NBR9 – Endonuclease NBR9, Saccharomyces cerevisiae

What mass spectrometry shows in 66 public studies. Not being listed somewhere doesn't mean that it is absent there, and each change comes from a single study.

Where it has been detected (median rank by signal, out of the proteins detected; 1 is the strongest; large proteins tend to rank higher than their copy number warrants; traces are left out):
- cultured cells; rank 1400 of 3500 (56 studies, middle half 1100 to 1800)
- colonies; rank 1700 of 2500 (1 study)

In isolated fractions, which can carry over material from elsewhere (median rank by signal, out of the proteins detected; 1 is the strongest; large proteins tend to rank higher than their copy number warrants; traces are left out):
- cultured cells, ER membranes, Rtn1 immunoisolation; rank 260 of 2300 (1 study)
- cultured cells, ER membranes, Elo3 immunoisolation; rank 300 of 2100 (1 study)
- cultured cells, 6,000 g pellet; rank 620 of 4000 (1 study)
- cultured cells, 1,000 g pellet; rank 660 of 3900 (1 study)
- cultured cells, 3,000 g pellet; rank 670 of 3900 (1 study)
- cultured cells, 12,000 g pellet; rank 650 of 3600 (1 study)
- cultured cells, carbonate-washed membranes; rank 630 of 2900 (1 study)
- cultured cells, vacuolar membrane; rank 750 of 2600 (1 study)
- cultured cells, mitochondria; rank 800 of 3000 (3 studies, 670 to 980)
- cultured cells, nucleus; rank 980 of 3400 (2 studies, 940 to 1000)

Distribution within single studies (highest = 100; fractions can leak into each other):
- fractions of cultured cells: ER membranes, Rtn1 immunoisolation 100, carbonate-washed membranes 54, crude membranes 26, whole 15
- fractions of cultured cells: 30 kDa filter retentate 100, 50 kDa filter retentate 38, 100 kDa filter retentate 29
- fractions of cultured cells: 3,000 g pellet 100, 1,000 g pellet 90, 6,000 g pellet 90, 12,000 g pellet 58, down to 24,000 g pellet 13

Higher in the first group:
- Saccharomyces cerevisiae chemostat cultures at dilution rate 0.2 per hour | nitrogen limitation (C/N 30) vs carbon limitation | 2.1x (n=2)
- Saccharomyces cerevisiae chemostat cultures at dilution rate 0.2 per hour | nitrogen limitation (C/N 50) vs carbon limitation | 2.7x (n=2)
- Saccharomyces cerevisiae chemostat cultures at dilution rate 0.2 per hour | nitrogen limitation (C/N 115) vs carbon limitation | 2.3x (n=2)

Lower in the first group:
- whole-cell homogenate of Saccharomyces cerevisiae (strain SSY122) cells grown in SCD medium | 8 mM DTT (2 h) vs untreated | 2.1x (n=3)
- Saccharomyces cerevisiae cells | ethanol vs glucose as carbon source, wild type | 2.6x (n=4)
- vacuoles isolated from Saccharomyces cerevisiae cells | vps1 deletion vs wild type | 2.9x (n=3)

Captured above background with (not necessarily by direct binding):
- cobalt-affinity pull-downs from UV-irradiated Saccharomyces cerevisiae W303 cells | His-Hsc82 pull-down vs untagged strain pull-down | quantified only in His-Hsc82 WT (n=3)
- cobalt-affinity pull-downs from UV-irradiated Saccharomyces cerevisiae W303 cells | His-Hsp90-Bpa pull-down vs untagged strain pull-down | quantified only in Hsp90-Bpa (n=3)

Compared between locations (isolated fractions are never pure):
- Saccharomyces cerevisiae cells expressing Elo3 bait grown in SCD complete medium | Elo3-isolated ER membranes vs whole cell lysate | 8.3x higher (n=3)
- Saccharomyces cerevisiae cells expressing Rtn1 bait grown in SCD complete medium | Rtn1-isolated ER membranes vs whole cell lysate | 11x higher (n=3)

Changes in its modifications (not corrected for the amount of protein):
- S44 phosphorylation (Q08954): Saccharomyces cerevisiae wild-type cells grown in synthetic dextrose complete medium | nitrogen starvation vs exponential growth, wild type | 1.8x higher (n=6)
- S63 phosphorylation (Q08954): Saccharomyces cerevisiae wild-type cells grown in synthetic dextrose complete medium | nitrogen starvation vs exponential growth, wild type | 2.1x higher (n=6)